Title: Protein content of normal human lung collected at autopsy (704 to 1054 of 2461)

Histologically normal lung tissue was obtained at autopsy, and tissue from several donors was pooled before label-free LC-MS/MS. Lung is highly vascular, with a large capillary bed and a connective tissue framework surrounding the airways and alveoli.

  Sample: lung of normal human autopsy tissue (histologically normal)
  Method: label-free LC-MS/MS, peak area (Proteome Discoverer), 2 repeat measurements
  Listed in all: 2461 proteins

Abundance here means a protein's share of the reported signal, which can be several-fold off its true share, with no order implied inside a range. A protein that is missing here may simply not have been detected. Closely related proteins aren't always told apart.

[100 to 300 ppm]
Gene name	Accession	Name
ACLY	P53396	ATP-citrate synthase
ACTR2	P61160	Actin-related protein 2
ARHGDIB	P52566	Rho GDP-dissociation inhibitor 2
ATIC	P31939	Bifunctional purine biosynthesis protein ATIC
BST1	Q10588	ADP-ribosyl cyclase/cyclic ADP-ribose hydrolase 2
CAST	P20810	Calpastatin
CBR1	P16152	Carbonyl reductase [NADPH] 1
CCT2	P78371	T-complex protein 1 subunit beta
CCT6B	Q92526	T-complex protein 1 subunit zeta-2
CS	O75390	Citrate synthase, mitochondrial
CTNNA2	P26232	Catenin alpha-2
DCTN2	Q13561	Dynactin subunit 2
DNAJB11	Q9UBS4	DnaJ homolog subfamily B member 11
EEF2	P13639	Elongation factor 2
EFEMP1	Q12805	EGF-containing fibulin-like extracellular matrix protein 1
EIF3G	O75821	Eukaryotic translation initiation factor 3 subunit G
EPB41L3	Q9Y2J2	Band 4.1-like protein 3
F11R	Q9Y624	Junctional adhesion molecule A
FBP1	P09467	Fructose-1,6-bisphosphatase 1
FOLR2	P14207	Folate receptor beta
FTL	P02792	Ferritin light chain
GPNMB	Q14956	Transmembrane glycoprotein NMB
GSTM2	P28161	Glutathione S-transferase Mu 2
HLA-DPA1	P20036	HLA class II histocompatibility antigen, DP alpha 1 chain
HNRNPA3	P51991	Heterogeneous nuclear ribonucleoprotein A3
HNRNPUL2	Q1KMD3	Heterogeneous nuclear ribonucleoprotein U-like protein 2
HSD17B12	Q53GQ0	Very-long-chain 3-oxoacyl-CoA reductase
IFI16	Q16666	Gamma-interferon-inducible protein 16
IGHV3-7	P01780	Immunoglobulin heavy variable 3-7
IGHV3-74	A0A0B4J1X5	Immunoglobulin heavy variable 3-74
IGKV3-20	P01619	Immunoglobulin kappa variable 3-20
ILF3	Q12906	Interleukin enhancer-binding factor 3
IMMT	Q16891	MICOS complex subunit MIC60
ITIH4	Q14624	Inter-alpha-trypsin inhibitor heavy chain H4
KRT13	P13646	Keratin, type I cytoskeletal 13
KRT18	P05783	Keratin, type I cytoskeletal 18
KRT2	P35908	Keratin, type II cytoskeletal 2 epidermal
KRT35	Q92764	Keratin, type I cuticular Ha5
KRT36	O76013	Keratin, type I cuticular Ha6
KRT38	O76015	Keratin, type I cuticular Ha8
LSM8	O95777	U6 snRNA-associated Sm-like protein LSm8
MARCKS	P29966	Myristoylated alanine-rich C-kinase substrate
MOGS	Q13724	Mannosyl-oligosaccharide glucosidase
MPP1	Q00013	55 kDa erythrocyte membrane protein
MRC2	Q9UBG0	C-type mannose receptor 2
MYOF	Q9NZM1	Myoferlin
NUDT21	O43809	Cleavage and polyadenylation specificity factor subunit 5
PCSK1N	Q9UHG2	ProSAAS
PDCD6	O75340	Programmed cell death protein 6
PDIA4	P13667	Protein disulfide-isomerase A4
PHB2	Q99623	Prohibitin-2
PSMB10	P40306	Proteasome subunit beta type-10
PSMD5	Q16401	26S proteasome non-ATPase regulatory subunit 5
PTX3	P26022	Pentraxin-related protein PTX3
RAB3A	P20336	Ras-related protein Rab-3A
RAB3D	O95716	Ras-related protein Rab-3D
RAB5C	P51148	Ras-related protein Rab-5C
RALY	Q9UKM9	RNA-binding protein Raly
RBBP4	Q09028	Histone-binding protein RBBP4
RPL36AL	Q969Q0	Ribosomal protein eL42-like
RPL7	P18124	Large ribosomal subunit protein uL30
RPS14	P62263	Small ribosomal subunit protein uS11
RPSA	P08865	Small ribosomal subunit protein uS2
SAR1A	Q9NR31	Small COPII coat GTPase SAR1A
SDHA	P31040	Succinate dehydrogenase [ubiquinone] flavoprotein subunit, mitochondrial
SEPTIN8	Q92599	Septin-8
SLC25A1	P53007	Tricarboxylate transport protein, mitochondrial
SNRPD3	P62318	Small nuclear ribonucleoprotein Sm D3
SPCS3	P61009	Signal peptidase complex subunit 3
SPTBN2	O15020	Spectrin beta chain, non-erythrocytic 2
SRP9	P49458	Signal recognition particle 9 kDa protein
SRSF3	P84103	Serine/arginine-rich splicing factor 3
ST13	P50502	Hsc70-interacting protein
SURF4	O15260	Surfeit locus protein 4
SYNGR2	O43760	Synaptogyrin-2
TARDBP	Q13148	TAR DNA-binding protein 43
THBD	P07204	Thrombomodulin
TKT	P29401	Transketolase
TMED7	Q9Y3B3	Transmembrane emp24 domain-containing protein 7
TMPO	P42167	Lamina-associated polypeptide 2, isoforms beta/gamma
TMSB4X	P62328	Thymosin beta-4
TUBB8	Q3ZCM7	Tubulin beta-8 chain
TXN	P10599	Thioredoxin
UBA1	P22314	Ubiquitin-like modifier-activating enzyme 1
UGP2	Q16851	UTP--glucose-1-phosphate uridylyltransferase
USP7	Q93009	Ubiquitin carboxyl-terminal hydrolase 7
XRCC5	P13010	X-ray repair cross-complementing protein 5

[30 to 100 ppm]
Gene	Protein id	Name
ABI3BP	Q7Z7G0	Target of Nesh-SH3
ADAM10	O14672	Disintegrin and metalloproteinase domain-containing protein 10
ADD2	P35612	Beta-adducin
AIFM1	O95831	Apoptosis-inducing factor 1, mitochondrial
AK1	P00568	Adenylate kinase isoenzyme 1
ALDH1B1	P30837	Aldehyde dehydrogenase X, mitochondrial
ALDH3A2	P51648	Aldehyde dehydrogenase family 3 member A2
ALOX5	P09917	Polyunsaturated fatty acid 5-lipoxygenase
AP1B1	Q10567	AP-1 complex subunit beta-1
APOD	P05090	Apolipoprotein D
ARCN1	P48444	Coatomer subunit delta
ARHGAP1	Q07960	Rho GTPase-activating protein 1
ARL8A	Q96BM9	ADP-ribosylation factor-like protein 8A
ARL8B	Q9NVJ2	ADP-ribosylation factor-like protein 8B
ARPC1B	O15143	Actin-related protein 2/3 complex subunit 1B
ASPH	Q12797	Aspartyl/asparaginyl beta-hydroxylase
ATAD3A	Q9NVI7	ATPase family AAA domain-containing protein 3A
ATL3	Q6DD88	Atlastin-3
ATP12A	P54707	Potassium-transporting ATPase alpha chain 2
ATP4A	P20648	Potassium-transporting ATPase alpha chain 1
ATP5F1C	P36542	ATP synthase F(1) complex subunit gamma, mitochondrial
ATP5F1D	P30049	ATP synthase F(1) complex subunit delta, mitochondrial
ATP6V1B1	P15313	V-type proton ATPase subunit B, kidney isoform
ATP6V1E1	P36543	V-type proton ATPase subunit E 1
BAG2	O95816	BAG family molecular chaperone regulator 2
BANF1	O75531	Barrier-to-autointegration factor
BLM	P54132	RecQ-like DNA helicase BLM
C5	P01031	Complement C5
CALCRL	Q16602	Calcitonin gene-related peptide type 1 receptor
CAPG	P40121	Macrophage-capping protein
CAPNS1	P04632	Calpain small subunit 1
CAPNS2	Q96L46	Calpain small subunit 2
CBX3	Q13185	Chromobox protein homolog 3
CD14	P08571	Monocyte differentiation antigen CD14
CD151	P48509	CD151 antigen
CD55	P08174	Complement decay-accelerating factor
CDC37	Q16543	Hsp90 co-chaperone Cdc37
CDK2	P24941	Cyclin-dependent kinase 2
CLIC4	Q9Y696	Chloride intracellular channel protein 4
CNDP2	Q96KP4	Cytosolic non-specific dipeptidase
CNN3	Q15417	Calponin-3
COL15A1	P39059	Collagen alpha-1(XV) chain
COL4A4	P53420	Collagen alpha-4(IV) chain
COPB1	P53618	Coatomer subunit beta
COPG1	Q9Y678	Coatomer subunit gamma-1
CORO1A	P31146	Coronin-1A
COX7A2	P14406	Cytochrome c oxidase subunit 7A2, mitochondrial
CPB2	Q96IY4	Carboxypeptidase B2
CPNE2	Q96FN4	Copine-2
CPT1A	P50416	Carnitine O-palmitoyltransferase 1, liver isoform
CROCC	Q5TZA2	Rootletin
CSNK2B	P67870	Casein kinase II subunit beta
CTSB	P07858	Cathepsin B
CTTN	Q14247	Src substrate cortactin
CYBRD1	Q53TN4	Plasma membrane ascorbate-dependent reductase CYBRD1
CYFIP1	Q7L576	Cytoplasmic FMR1-interacting protein 1
DARS1	P14868	Aspartate--tRNA ligase, cytoplasmic
DCXR	Q7Z4W1	L-xylulose reductase
DDB1	Q16531	DNA damage-binding protein 1
DDX1	Q92499	ATP-dependent RNA helicase DDX1
DDX3X	O00571	ATP-dependent RNA helicase DDX3X
DECR1	Q16698	2,4-dienoyl-CoA reductase [(3E)-enoyl-CoA-producing], mitochondrial
DEK	P35659	Protein DEK
DHRS7	Q9Y394	Dehydrogenase/reductase SDR family member 7
DHX15	O43143	ATP-dependent RNA helicase DHX15
DNM2	P50570	Dynamin-2
DYSF	O75923	Dysferlin
ECI1	P42126	Enoyl-CoA delta isomerase 1, mitochondrial
EFEMP2	O95967	EGF-containing fibulin-like extracellular matrix protein 2
EIF4A2	Q14240	Eukaryotic initiation factor 4A-II
EIF5A	P63241	Eukaryotic translation initiation factor 5A-1
ENG	P17813	Endoglin
EPB41L1	Q9H4G0	Band 4.1-like protein 1
EPRS1	P07814	Bifunctional glutamate/proline--tRNA ligase
ERLEC1	Q96DZ1	Endoplasmic reticulum lectin 1
ERLIN1	O75477	Erlin-1
ERLIN2	O94905	Erlin-2
ETFA	P13804	Electron transfer flavoprotein subunit alpha, mitochondrial
ETFDH	Q16134	Electron transfer flavoprotein-ubiquinone oxidoreductase, mitochondrial
F2	P00734	Prothrombin
FAM114A1	Q8IWE2	Protein NOXP20
FERMT2	Q96AC1	Fermitin family homolog 2
FERMT3	Q86UX7	Fermitin family homolog 3
FLII	Q13045	Protein flightless-1 homolog
FMNL2	Q96PY5	Formin-like protein 2
FSCN1	Q16658	Fascin
FYN	P06241	Tyrosine-protein kinase Fyn
GATD3B	A0A0B4J2D5	Glutamine amidotransferase-like class 1 domain-containing protein 3B, mitochondrial
GDI2	P50395	Rab GDP dissociation inhibitor beta
GET3	O43681	ATPase GET3
GGT5	P36269	Glutathione hydrolase 5 proenzyme
GIMAP4	Q9NUV9	GTPase IMAP family member 4
GIMAP8	Q8ND71	GTPase IMAP family member 8
GNA11	P29992	Guanine nucleotide-binding protein subunit alpha-11
GNAQ	P50148	Guanine nucleotide-binding protein G(q) subunit alpha
GNG12	Q9UBI6	Guanine nucleotide-binding protein G(I)/G(S)/G(O) subunit gamma-12
GNS	P15586	N-acetylglucosamine-6-sulfatase
GPM6B	Q13491	Neuronal membrane glycoprotein M6-b
GSTM1	P09488	Glutathione S-transferase Mu 1
GSTM3	P21266	Glutathione S-transferase Mu 3
GSTM4	Q03013	Glutathione S-transferase Mu 4
GSTM5	P46439	Glutathione S-transferase Mu 5
GSTO1	P78417	Glutathione S-transferase omega-1
HK1	P19367	Hexokinase-1
HLA-DRA	P01903	HLA class II histocompatibility antigen, DR alpha chain
HNRNPA0	Q13151	Heterogeneous nuclear ribonucleoprotein A0
HNRNPA1	P09651	Heterogeneous nuclear ribonucleoprotein A1
HNRNPD	Q14103	Heterogeneous nuclear ribonucleoprotein D0
HNRNPH2	P55795	Heterogeneous nuclear ribonucleoprotein H2
HNRNPH3	P31942	Heterogeneous nuclear ribonucleoprotein H3
HPCAL1	P37235	Hippocalcin-like protein 1
HPGD	P15428	15-hydroxyprostaglandin dehydrogenase [NAD(+)]
HRAS	P01112	GTPase HRas
HSD17B11	Q8NBQ5	Estradiol 17-beta-dehydrogenase 11
HSP90AA5P	Q58FG0	Putative heat shock protein HSP 90-alpha A5
ILK	Q13418	Scaffold protein ILK
ISOC2	Q96AB3	Isochorismatase domain-containing protein 2
ITGA5	P08648	Integrin alpha-5
ITGAV	P06756	Integrin alpha-V
ITGAX	P20702	Integrin alpha-X
ITGB4	P16144	Integrin beta-4
KANK3	Q6NY19	KN motif and ankyrin repeat domain-containing protein 3
KHDRBS1	Q07666	KH domain-containing, RNA-binding, signal transduction-associated protein 1
KIF5B	P33176	Kinesin-1 heavy chain
KRAS	P01116	GTPase KRas
KRT10	P13645	Keratin, type I cytoskeletal 10
KRT73	Q86Y46	Keratin, type II cytoskeletal 73
KRT77	Q7Z794	Keratin, type II cytoskeletal 1b
LAMC2	Q13753	Laminin subunit gamma-2
LASP1	Q14847	LIM and SH3 domain protein 1
LBP	P18428	Lipopolysaccharide-binding protein
LBR	Q14739	Delta(14)-sterol reductase LBR
LGALS3BP	Q08380	Galectin-3-binding protein
LMOD1	P29536	Leiomodin-1
LSAMP	Q13449	Limbic system-associated membrane protein
LXN	Q9BS40	Latexin
M6PR	P20645	Cation-dependent mannose-6-phosphate receptor
MAPK10	P53779	Mitogen-activated protein kinase 10
MAPK9	P45984	Mitogen-activated protein kinase 9
MAPRE1	Q15691	Microtubule-associated protein RP/EB family member 1
MAPRE2	Q15555	Microtubule-associated protein RP/EB family member 2
MARS1	P56192	Methionine--tRNA ligase, cytoplasmic
MCAM	P43121	Cell surface glycoprotein MUC18
MGST2	Q99735	Microsomal glutathione S-transferase 2
MMP8	P22894	Neutrophil collagenase
MPDU1	O75352	Mannose-P-dolichol utilization defect 1 protein
MRGPRF	Q96AM1	Mas-related G-protein coupled receptor member F
MT1G	P13640	Metallothionein-1G
MTAP	Q13126	S-methyl-5'-thioadenosine phosphorylase
MUC5B	Q9HC84	Mucin-5B
MYDGF	Q969H8	Myeloid-derived growth factor
MYO1D	O94832	Unconventional myosin-Id
NDUFA10	O95299	NADH dehydrogenase [ubiquinone] 1 alpha subcomplex subunit 10, mitochondrial
NDUFA9	Q16795	NADH dehydrogenase [ubiquinone] 1 alpha subcomplex subunit 9, mitochondrial
NDUFS1	P28331	NADH-ubiquinone oxidoreductase 75 kDa subunit, mitochondrial
NPC2	P61916	NPC intracellular cholesterol transporter 2
NPTN	Q9Y639	Neuroplastin
NRAS	P01111	GTPase NRas
NT5E	P21589	5'-nucleotidase
NUCB2	P80303	Nucleobindin-2
NUP93	Q8N1F7	Nuclear pore complex protein Nup93
OLFM4	Q6UX06	Olfactomedin-4
ORM2	P19652	Alpha-1-acid glycoprotein 2
OSTF1	Q92882	Osteoclast-stimulating factor 1
PABPC1L2A	Q5JQF8	Polyadenylate-binding protein 1-like 2
PAFAH1B2	P68402	Platelet-activating factor acetylhydrolase IB subunit alpha2
PCMT1	P22061	Protein-L-isoaspartate(D-aspartate) O-methyltransferase
PDCD6IP	Q8WUM4	Programmed cell death 6-interacting protein
PDGFRB	P09619	Platelet-derived growth factor receptor beta
PDHB	P11177	Pyruvate dehydrogenase E1 component subunit beta, mitochondrial
PDLIM2	Q96JY6	PDZ and LIM domain protein 2
PDXK	O00764	Pyridoxal kinase
PFDN2	Q9UHV9	Prefoldin subunit 2
PFKL	P17858	ATP-dependent 6-phosphofructokinase, liver type
PGK2	P07205	Phosphoglycerate kinase 2
PGLYRP1	O75594	Peptidoglycan recognition protein 1
PHGDH	O43175	D-3-phosphoglycerate dehydrogenase
PIP4K2A	P48426	Phosphatidylinositol 5-phosphate 4-kinase type-2 alpha
PLBD1	Q6P4A8	Phospholipase B-like 1
PLSCR4	Q9NRQ2	Phospholipid scramblase 4
PODXL	O00592	Podocalyxin
POFUT1	Q9H488	GDP-fucose protein O-fucosyltransferase 1
PON1	P27169	Serum paraoxonase/arylesterase 1
PRDX5	P30044	Peroxiredoxin-5, mitochondrial
PRKAR2A	P13861	cAMP-dependent protein kinase type II-alpha regulatory subunit
PRKAR2B	P31323	cAMP-dependent protein kinase type II-beta regulatory subunit
PRKCSH	P14314	Glucosidase 2 subunit beta
PRKDC	P78527	DNA-dependent protein kinase catalytic subunit
PROCR	Q9UNN8	Endothelial protein C receptor
PRPF8	Q6P2Q9	Pre-mRNA-processing-splicing factor 8
PRPSAP1	Q14558	Phosphoribosyl pyrophosphate synthase-associated protein 1
PRX	Q9BXM0	Periaxin
PSMA3	P25788	Proteasome subunit alpha type-3
PSMA4	P25789	Proteasome subunit alpha type-4
PSMA5	P28066	Proteasome subunit alpha type-5
PSMB8	P28062	Proteasome subunit beta type-8
PSMC6	P62333	26S proteasome regulatory subunit 10B
PSMD3	O43242	26S proteasome non-ATPase regulatory subunit 3
PSMD7	P51665	26S proteasome non-ATPase regulatory subunit 7
PTBP1	P26599	Polypyrimidine tract-binding protein 1
PTGIS	Q16647	Prostacyclin synthase
PTPN6	P29350	Tyrosine-protein phosphatase non-receptor type 6
PTPRC	P08575	Receptor-type tyrosine-protein phosphatase C
RAB11B	Q15907	Ras-related protein Rab-11B
RAB2A	P61019	Ras-related protein Rab-2A
RALYL	Q86SE5	RNA-binding Raly-like protein
RAP2A	P10114	Ras-related protein Rap-2a
RAP2B	P61225	Ras-related protein Rap-2b
RBBP7	Q16576	Histone-binding protein RBBP7
RHOA	P61586	Transforming protein RhoA
RHOC	P08134	Rho-related GTP-binding protein RhoC
RO60	P10155	RNA-binding protein RO60
ROCK2	O75116	Rho-associated protein kinase 2
RPL10A	P62906	Large ribosomal subunit protein uL1
RPL14	P50914	Large ribosomal subunit protein eL14
RPL17	P18621	Large ribosomal subunit protein uL22
RPL27A	P46776	Large ribosomal subunit protein uL15
RPL3	P39023	Large ribosomal subunit protein uL3
RPL34	P49207	Large ribosomal subunit protein eL34
RPL35	P42766	Large ribosomal subunit protein uL29
RPL5	P46777	Large ribosomal subunit protein uL18
RPLP0	P05388	Large ribosomal subunit protein uL10
RPS18	P62269	Small ribosomal subunit protein uS13
RPS2	P15880	Small ribosomal subunit protein uS5
RPS8	P62241	Small ribosomal subunit protein eS8
RRBP1	Q9P2E9	Ribosome-binding protein 1
S100A13	Q99584	Protein S100-A13
SAR1B	Q9Y6B6	Small COPII coat GTPase SAR1B
SCFD1	Q8WVM8	Sec1 family domain-containing protein 1
SDHB	P21912	Succinate dehydrogenase [ubiquinone] iron-sulfur subunit, mitochondrial
SEC22B	O75396	Vesicle-trafficking protein SEC22b
SEPTIN10	Q9P0V9	Septin-10
SERPIND1	P05546	Heparin cofactor 2
SERPINF2	P08697	Alpha-2-antiplasmin
SERPINH1	P50454	Serpin H1
SET	Q01105	Protein SET
SF3B3	Q15393	Splicing factor 3B subunit 3
SH3BGRL	O75368	Adapter SH3BGRL
SLC25A24	Q6NUK1	Mitochondrial adenyl nucleotide antiporter SLC25A24
SNAP23	O00161	Synaptosomal-associated protein 23
SNRPD1	P62314	Small nuclear ribonucleoprotein Sm D1
SNU13	P55769	NHP2-like protein 1
SOD2	P04179	Superoxide dismutase [Mn], mitochondrial
SORBS1	Q9BX66	Sorbin and SH3 domain-containing protein 1
STOML2	Q9UJZ1	Stomatin-like protein 2, mitochondrial
STX12	Q86Y82	Syntaxin-12
SULT1A3	P0DMM9	Sulfotransferase 1A3
SYNE2	Q8WXH0	Nesprin-2
THEM6	Q8WUY1	Protein THEM6
TM9SF3	Q9HD45	Transmembrane 9 superfamily member 3
TMOD1	P28289	Tropomodulin-1
TMX1	Q9H3N1	Thioredoxin-related transmembrane protein 1
TPD52L2	O43399	Tumor protein D54
TPP1	O14773	Tripeptidyl-peptidase 1
TRIM21	P19474	E3 ubiquitin-protein ligase TRIM21
TRIM28	Q13263	Transcription intermediary factor 1-beta
TUT7	Q5VYS8	Terminal uridylyltransferase 7
TWF2	Q6IBS0	Twinfilin-2
TXNRD1	Q16881	Thioredoxin reductase 1, cytoplasmic
UFL1	O94874	E3 UFM1-protein ligase 1
UGGT1	Q9NYU2	UDP-glucose:glycoprotein glucosyltransferase 1
UQCR10	Q9UDW1	Cytochrome b-c1 complex subunit 9
VASP	P50552	Vasodilator-stimulated phosphoprotein
VPS35	Q96QK1	Vacuolar protein sorting-associated protein 35